== ezrA – Septation ring formation regulator EzrA, Enterococcus faecalis ==

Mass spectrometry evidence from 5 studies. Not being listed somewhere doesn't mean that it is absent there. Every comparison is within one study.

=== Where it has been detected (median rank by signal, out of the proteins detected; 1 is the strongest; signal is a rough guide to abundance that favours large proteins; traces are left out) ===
* cultured cells [#170 of 1700 (3 studies, 79 to 1000)]
* biofilm (Proteus mirabilis with Enterococcus faecalis) [#910 of 5000 (1 study)]

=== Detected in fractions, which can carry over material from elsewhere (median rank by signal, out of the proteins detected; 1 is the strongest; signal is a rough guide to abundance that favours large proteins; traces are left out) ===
* cultured cells, soluble fraction [#270 of 1500 (1 study)]